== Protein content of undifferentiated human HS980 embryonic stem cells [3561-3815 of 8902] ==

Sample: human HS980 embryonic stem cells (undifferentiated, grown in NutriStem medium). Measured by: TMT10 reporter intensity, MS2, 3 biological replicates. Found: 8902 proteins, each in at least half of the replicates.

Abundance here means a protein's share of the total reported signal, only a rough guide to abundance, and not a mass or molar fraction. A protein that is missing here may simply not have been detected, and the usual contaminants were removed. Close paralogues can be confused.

3561. Serine/threonine-protein phosphatase 2A 56 kDa regulatory subunit epsilon isoform (PPP2R5E)  65 ppm
3562. Coiled-coil domain-containing protein 22 (CCDC22)  65 ppm
3563. Merlin (NF2)  65 ppm
3564. Transcription termination factor 1 (TTF1)  65 ppm
3565. Mitochondrial tRNA methylthiotransferase CDK5RAP1 (CDK5RAP1)  64 ppm
3566. Carbonic anhydrase 2 (CA2)  64 ppm
3567. DNA topoisomerase 3-beta-1 (TOP3B)  64 ppm
3568. Endoplasmic reticulum lectin 1 (ERLEC1)  64 ppm
3569. H/ACA ribonucleoprotein complex subunit 3 (NOP10)  64 ppm
3570. Ephrin type-A receptor 1 (EPHA1)  64 ppm
3571. m-AAA protease-interacting protein 1, mitochondrial (MAIP1)  64 ppm
3572. Deoxycytidine kinase (DCK)  64 ppm
3573. Protein LRATD2 (LRATD2)  64 ppm
3574. 2-methoxy-6-polyprenyl-1,4-benzoquinol methylase, mitochondrial (COQ5)  64 ppm
3575. Mitochondrial inner membrane m-AAA protease component paraplegin (SPG7)  64 ppm
3576. Inositol 1,4,5-trisphosphate-gated calcium channel ITPR2 (ITPR2)  64 ppm
3577. Protein WWC3 (WWC3)  64 ppm
3578. Guanine nucleotide-binding protein G(i) subunit alpha-3 (GNAI3)  64 ppm
3579. Proteasome maturation protein (POMP)  64 ppm
3580. CDKN2A-interacting protein (CDKN2AIP)  64 ppm
3581. Ribonuclease P protein subunit p29 (POP4)  64 ppm
3582. AP-3 complex subunit sigma-1 (AP3S1)  64 ppm
3583. Adenylate kinase isoenzyme 1 (AK1)  64 ppm
3584. BLOC-2 complex member HPS3 (HPS3)  64 ppm
3585. Small ribosomal subunit protein mS31 (MRPS31)  64 ppm
3586. Splicing factor 3B subunit 4 (SF3B4)  64 ppm
3587. Mitochondrial dicarboxylate carrier (B4DLN1)  64 ppm
3588. Ras-related protein Rab-8B (RAB8B)  64 ppm
3589. Vacuolar protein sorting-associated protein 37A (VPS37A)  64 ppm
3590. Dimethyladenosine transferase 1, mitochondrial (TFB1M)  64 ppm
3591. SURP and G-patch domain-containing protein 1 (SUGP1)  64 ppm
3592. SLIT-ROBO Rho GTPase-activating protein 1 (SRGAP1)  64 ppm
3593. V-type proton ATPase subunit D (ATP6V1D)  64 ppm
3594. DNA replication complex GINS protein PSF3 (GINS3)  64 ppm
3595. Aurora kinase A (AURKA)  64 ppm
3596. G patch domain-containing protein 1 (GPATCH1)  64 ppm
3597. Galectin-3-binding protein (LGALS3BP)  64 ppm
3598. Fibroblast growth factor 2 (FGF2)  63 ppm
3599. Golgi SNAP receptor complex member 2 (GOSR2)  63 ppm
3600. Adenosine deaminase (ADA)  63 ppm
3601. Ataxin-7-like protein 3B (ATXN7L3B)  63 ppm
3602. Centromere protein V (CENPV)  63 ppm
3603. PHD finger protein 10 (PHF10)  63 ppm
3604. RNA-binding protein FXR2 (FXR2)  63 ppm
3605. U1 small nuclear ribonucleoprotein C (SNRPC)  63 ppm
3606. Coiled-coil domain-containing protein 80 (CCDC80)  63 ppm
3607. ADP-ribosylation factor-binding protein GGA1 (GGA1)  63 ppm
3608. Cdc42 effector protein 4 (CDC42EP4)  63 ppm
3609. Medium-chain acyl-CoA ligase ACSF2, mitochondrial (ACSF2)  63 ppm
3610. Roundabout homolog 1 (ROBO1)  63 ppm
3611. Ribosomal biogenesis factor (RBIS)  63 ppm
3612. Vacuolar protein sorting-associated protein 8 homolog (VPS8)  63 ppm
3613. Phosphatidylinositol-3,5-bisphosphate 3-phosphatase MTMR2 (MTMR2)  63 ppm
3614. Dual specificity mitogen-activated protein kinase kinase 6 (MAP2K6)  63 ppm
3615. NADH dehydrogenase [ubiquinone] iron-sulfur protein 7, mitochondrial (NDUFS7)  63 ppm
3616. Actin filament-associated protein 1 (AFAP1)  63 ppm
3617. Kinesin-like protein KIF21B (KIF21B)  63 ppm
3618. StAR-related lipid transfer protein 7, mitochondrial (STARD7)  63 ppm
3619. Hepatocyte growth factor receptor (MET)  63 ppm
3620. Splicing factor YJU2 (YJU2)  63 ppm
3621. Syndetin (VPS50)  63 ppm
3622. Uncharacterized protein C1orf198 (C1orf198)  63 ppm
3623. Ubiquitin-like protein ISG15 (ISG15)  63 ppm
3624. RCC1-like G exchanging factor-like protein (RCC1L)  63 ppm
3625. NADH dehydrogenase [ubiquinone] 1 alpha subcomplex subunit 6 (NDUFA6)  63 ppm
3626. DNA repair protein XRCC4 (XRCC4)  63 ppm
3627. HAUS augmin-like complex subunit 5 (HAUS5)  63 ppm
3628. Kinesin-like protein KIF13A (KIF13A)  63 ppm
3629. ATP-dependent DNA helicase DDX11 (DDX11)  63 ppm
3630. Large ribosomal subunit protein uL22m (MRPL22)  63 ppm
3631. Acidic fibroblast growth factor intracellular-binding protein (FIBP)  63 ppm
3632. Programmed cell death protein 2-like (PDCD2L)  63 ppm
3633. DNA topoisomerase 2-binding protein 1 (TOPBP1)  63 ppm
3634. Kinesin-like protein KIF13B (KIF13B)  63 ppm
3635. Transducin beta-like protein 2 (TBL2)  63 ppm
3636. Vacuolar protein sorting-associated protein 28 homolog (VPS28)  63 ppm
3637. Myotubularin-related protein 9 (MTMR9)  63 ppm
3638. Retrotransposon-derived protein PEG10 (PEG10)  63 ppm
3639. HAUS augmin-like complex subunit 8 (HAUS8)  63 ppm
3640. Serine/threonine-protein kinase VRK2 (VRK2)  62 ppm
3641. Vesicle-associated membrane protein 3 (VAMP3)  62 ppm
3642. Phosphatase and actin regulator 4 (PHACTR4)  62 ppm
3643. Tripartite motif-containing protein 26 (TRIM26)  62 ppm
3644. Bromodomain-containing protein 8 (BRD8)  62 ppm
3645. Secretory carrier-associated membrane protein 1 (SCAMP1)  62 ppm
3646. MAP/microtubule affinity-regulating kinase 3 (MARK3)  62 ppm
3647. Zinc finger protein ubi-d4 (DPF2)  62 ppm
3648. Histone H1.0 (H1-0)  62 ppm
3649. GA-binding protein alpha chain (GABPA)  62 ppm
3650. Methylcrotonoyl-CoA carboxylase subunit alpha, mitochondrial (MCCC1)  62 ppm
3651. Tudor-interacting repair regulator protein (NUDT16L1)  62 ppm
3652. InaD-like protein (PATJ)  62 ppm
3653. Lysyl oxidase homolog 2 (LOXL2)  62 ppm
3654. Ras-associated and pleckstrin homology domains-containing protein 1 (RAPH1)  62 ppm
3655. Protein PALS1 (PALS1)  62 ppm
3656. Cation-dependent mannose-6-phosphate receptor (M6PR)  62 ppm
3657. FUN14 domain-containing protein 2 (FUNDC2)  62 ppm
3658. Protein DOP1B (DOP1B)  62 ppm
3659. Anaphase-promoting complex subunit CDC26 (CDC26)  62 ppm
3660. Probable ATP-dependent RNA helicase DDX28 (DDX28)  62 ppm
3661. Protein FRG1 (FRG1)  62 ppm
3662. Proteasomal ATPase-associated factor 1 (PAAF1)  62 ppm
3663. Large ribosomal subunit protein mL65 (MRPS30)  62 ppm
3664. Holocytochrome c-type synthase (HCCS)  62 ppm
3665. Tensin-1 (TNS1)  62 ppm
3666. Nucleoporin Nup43 (NUP43)  62 ppm
3667. Protein CutA (CUTA)  62 ppm
3668. Palmitoyl-protein thioesterase ABHD10, mitochondrial (ABHD10)  62 ppm
3669. 1,4-alpha-glucan-branching enzyme (GBE1)  62 ppm
3670. RNA-binding protein 7 (RBM7)  62 ppm
3671. Disintegrin and metalloproteinase domain-containing protein 17 (ADAM17)  62 ppm
3672. Serine/threonine-protein phosphatase CPPED1 (CPPED1)  62 ppm
3673. tRNA (uracil-5-)-methyltransferase homolog A (TRMT2A)  62 ppm
3674. EH domain-containing protein 3 (EHD3)  62 ppm
3675. SUN domain-containing protein 1 (SUN1)  62 ppm
3676. Protein transport protein Sec61 subunit beta (SEC61B)  62 ppm
3677. High mobility group protein HMGI-C (HMGA2)  61 ppm
3678. EMILIN-2 (EMILIN2)  61 ppm
3679. Mapk-regulated corepressor-interacting protein 1 (MCRIP1)  61 ppm
3680. E3 SUMO-protein ligase NSE2 (NSMCE2)  61 ppm
3681. Deoxyribose-phosphate aldolase (DERA)  61 ppm
3682. Ras-related protein Rab-5A (RAB5A)  61 ppm
3683. Torsin-1A-interacting protein 2 (TOR1AIP2)  61 ppm
3684. NF-kappa-B-activating protein (NKAP)  61 ppm
3685. Mitochondrial antiviral-signaling protein (MAVS)  61 ppm
3686. Histone chaperone ASF1A (ASF1A)  61 ppm
3687. Large ribosomal subunit protein eL37 (RPL37)  61 ppm
3688. Protogenin (PRTG)  61 ppm
3689. Phosphatidylinositol 5-phosphate 4-kinase type-2 alpha (PIP4K2A)  61 ppm
3690. Aprataxin (APTX)  61 ppm
3691. Glutathione hydrolase 1 proenzyme (GGT1/GGT3P/GGT2P)  61 ppm
3692. F-box/WD repeat-containing protein 11 (FBXW11)  61 ppm
3693. PHD finger protein 23 (PHF23)  61 ppm
3694. RNA-binding protein Musashi homolog 1 (MSI1)  61 ppm
3695. Ribosomal RNA-processing protein 8 (RRP8)  61 ppm
3696. Lys-63-specific deubiquitinase BRCC36 (BRCC3)  61 ppm
3697. Centrosomal protein of 170 kDa protein B (CEP170B)  61 ppm
3698. C-type mannose receptor 2 (MRC2)  61 ppm
3699. 3-phosphoinositide-dependent protein kinase 1 (PDPK1/PDPK2P)  61 ppm
3700. Phosphatidylinositol 4-kinase beta (PI4KB)  61 ppm
3701. E3 ubiquitin-protein ligase ARIH1 (ARIH1)  61 ppm
3702. Protein phosphatase 1A (PPM1A)  61 ppm
3703. Telomeric repeat-binding factor 1 (TERF1)  61 ppm
3704. TOX high mobility group box family member 4 (TOX4)  61 ppm
3705. Actin-binding LIM protein 1 (ABLIM1)  61 ppm
3706. Stromal interaction molecule 1 (STIM1)  61 ppm
3707. Transmembrane emp24 domain-containing protein 2 (TMED2)  61 ppm
3708. Leucine-rich repeat-containing protein 15 (LRRC15)  61 ppm
3709. Constitutive coactivator of peroxisome proliferator-activated receptor gamma (FAM120B)  61 ppm
3710. Large ribosomal subunit protein bL20m (MRPL20)  61 ppm
3711. BSD domain-containing protein 1 (BSDC1)  61 ppm
3712. Actin filament-associated protein 1-like 2 (AFAP1L2)  61 ppm
3713. Caveolin-1 (CAV1)  61 ppm
3714. Inactive tyrosine-protein kinase PEAK1 (PEAK1)  60 ppm
3715. Ubiquitin-conjugating enzyme E2 T (UBE2T)  60 ppm
3716. RNA polymerase II-associated protein 1 (RPAP1)  60 ppm
3717. Periphilin 1 (PPHLN1)  60 ppm
3718. Multifunctional methyltransferase subunit TRM112-like protein (TRMT112)  60 ppm
3719. Phostensin (PPP1R18)  60 ppm
3720. Myelin protein zero-like protein 1 (MPZL1)  60 ppm
3721. Isocitrate dehydrogenase [NAD] subunit gamma, mitochondrial (IDH3G)  60 ppm
3722. Armadillo repeat-containing protein 8 (ARMC8)  60 ppm
3723. Formin-binding protein 4 (FNBP4)  60 ppm
3724. ARF GTPase-activating protein GIT2 (GIT2)  60 ppm
3725. Proton-coupled zinc antiporter SLC30A1 (SLC30A1)  60 ppm
3726. Proteasome assembly chaperone 2 (PSMG2)  60 ppm
3727. Brefeldin A-inhibited guanine nucleotide-exchange protein 2 (ARFGEF2)  60 ppm
3728. BRISC complex subunit Abraxas 2 (ABRAXAS2)  60 ppm
3729. Synaptojanin-2 (SYNJ2)  60 ppm
3730. BRCA2-interacting transcriptional repressor EMSY (EMSY)  60 ppm
3731. Nuclear receptor corepressor 1 (NCOR1)  60 ppm
3732. Zinc finger C3H1 domain-containing protein (ZFC3H1)  60 ppm
3733. Nuclear receptor coactivator 2 (NCOA2)  60 ppm
3734. FHF complex subunit HOOK interacting protein 2A (FHIP2A)  60 ppm
3735. Importin-8 (IPO8)  60 ppm
3736. Protein ENL (MLLT1)  60 ppm
3737. Ubiquitin-conjugating enzyme E2 L3 (UBE2L3/UBE2L5)  60 ppm
3738. Transcription initiation factor TFIID subunit 6 (TAF6)  60 ppm
3739. LanC-like protein 2 (LANCL2)  60 ppm
3740. Abasic site processing protein HMCES (HMCES)  60 ppm
3741. Small ribosomal subunit protein uS14 (RPS29)  60 ppm
3742. U6 snRNA-associated Sm-like protein LSm8 (LSM8)  60 ppm
3743. rRNA methyltransferase 3, mitochondrial (MRM3)  60 ppm
3744. Cell migration-inducing and hyaluronan-binding protein (CEMIP)  60 ppm
3745. Transcription initiation factor TFIID subunit 3 (TAF3)  59 ppm
3746. Sodium-dependent phosphate transporter 2 (SLC20A2)  59 ppm
3747. Transcription factor p65 (RELA)  59 ppm
3748. Protein KTI12 homolog (KTI12)  59 ppm
3749. Leukocyte elastase inhibitor (SERPINB1)  59 ppm
3750. Rho guanine nucleotide exchange factor 40 (ARHGEF40)  59 ppm
3751. Ras-related protein Rab-43 (RAB43)  59 ppm
3752. Terminal uridylyltransferase 7 (TUT7)  59 ppm
3753. General transcription factor 3C polypeptide 5 (GTF3C5)  59 ppm
3754. Exosome complex component RRP40 (EXOSC3)  59 ppm
3755. Alpha-internexin (INA)  59 ppm
3756. NEDD4-binding protein 2 (N4BP2)  59 ppm
3757. Chloride channel CLIC-like protein 1 (CLCC1)  59 ppm
3758. E3 ubiquitin-protein ligase HECTD3 (HECTD3)  59 ppm
3759. FYVE and coiled-coil domain-containing protein 1 (FYCO1)  59 ppm
3760. Lysosome membrane protein 2 (SCARB2)  59 ppm
3761. Copper transport protein ATOX1 (ATOX1)  59 ppm
3762. Kinesin-like protein KIF16B (KIF16B)  59 ppm
3763. STE20/SPS1-related proline-alanine-rich protein kinase (STK39)  59 ppm
3764. Zinc finger protein 837 (ZNF837)  59 ppm
3765. Cell division cycle protein 20 homolog (CDC20)  59 ppm
3766. TraB domain-containing protein (TRABD)  59 ppm
3767. Queuine tRNA-ribosyltransferase accessory subunit 2 (QTRT2)  59 ppm
3768. Mitochondrial import inner membrane translocase subunit Tim21 (TIMM21)  59 ppm
3769. Protein O-glucosyltransferase 1 (POGLUT1)  59 ppm
3770. Aminomethyltransferase, mitochondrial (AMT)  59 ppm
3771. Glutamyl-tRNA(Gln) amidotransferase subunit A, mitochondrial (QRSL1)  59 ppm
3772. Microtubule cross-linking factor 1 (MTCL1)  59 ppm
3773. DNA replication complex GINS protein PSF2 (GINS2)  59 ppm
3774. Pumilio homolog 2 (PUM2)  59 ppm
3775. Mannose-1-phosphate guanylyltransferase catalytic subunit beta (GMPPB)  59 ppm
3776. D-dopachrome decarboxylase (DDT/DDTL)  59 ppm
3777. Beta-arrestin-1 (ARRB1)  59 ppm
3778. BRCA1-A complex subunit Abraxas 1 (ABRAXAS1)  59 ppm
3779. Programmed cell death protein 4 (PDCD4)  59 ppm
3780. Polycomb protein SUZ12 (SUZ12)  58 ppm
3781. Something about silencing protein 10 (UTP3)  58 ppm
3782. Thioredoxin-related transmembrane protein 2 (TMX2)  58 ppm
3783. Pentatricopeptide repeat-containing protein 1, mitochondrial (PTCD1)  58 ppm
3784. Voltage-dependent calcium channel subunit alpha-2/delta-1 (CACNA2D1)  58 ppm
3785. Cyclin-dependent kinase 2-associated protein 1 (CDK2AP1)  58 ppm
3786. Putative peptidyl-tRNA hydrolase PTRHD1 (PTRHD1)  58 ppm
3787. Small ribosomal subunit protein mS40 (MRPS18B)  58 ppm
3788. DnaJ homolog subfamily B member 5 (DNAJB5)  58 ppm
3789. Cyclin-dependent kinase 17 (CDK17)  58 ppm
3790. Ral GTPase-activating protein subunit alpha-2 (RALGAPA2)  58 ppm
3791. Mitochondrial import inner membrane translocase subunit Tim9 (TIMM9)  58 ppm
3792. Integrator complex assembly factor BRAT1 (BRAT1)  58 ppm
3793. Arginyl-tRNA--protein transferase 1 (ATE1)  58 ppm
3794. Ubiquitin-like protein 7 (UBL7)  58 ppm
3795. Peptidyl-tRNA hydrolase 2, mitochondrial (PTRH2)  58 ppm
3796. Immunoglobulin superfamily member 8 (IGSF8)  58 ppm
3797. Interferon regulatory factor 2-binding protein 2 (IRF2BP2)  58 ppm
3798. Serine hydrolase BPHL (BPHL)  58 ppm
3799. Protein Aster-A (GRAMD1A)  58 ppm
3800. tRNA 2'-phosphotransferase 1 (TRPT1)  58 ppm
3801. Exopolyphosphatase PRUNE1 (PRUNE1)  58 ppm
3802. 1-phosphatidylinositol 4,5-bisphosphate phosphodiesterase eta-1 (PLCH1)  58 ppm
3803. Serine/threonine-protein kinase 4 (STK4)  58 ppm
3804. Mitochondrial calcium uniporter regulator 1 (MCUR1)  58 ppm
3805. Signal transducer and activator of transcription 2 (STAT2)  58 ppm
3806. BRCA1-associated protein (BRAP)  58 ppm
3807. Beta-2-microglobulin (B2M)  58 ppm
3808. C-Maf-inducing protein (CMIP)  58 ppm
3809. Cadherin-11 (CDH11)  58 ppm
3810. Glucose-induced degradation protein 8 homolog (GID8)  58 ppm
3811. Haloacid dehalogenase-like hydrolase domain-containing 5 (HDHD5)  58 ppm
3812. Ketosamine-3-kinase (FN3KRP)  58 ppm
3813. Vezatin (VEZT)  58 ppm
3814. Interferon regulatory factor 3 (IRF3)  58 ppm
3815. PIN2/TERF1-interacting telomerase inhibitor 1 (PINX1)  58 ppm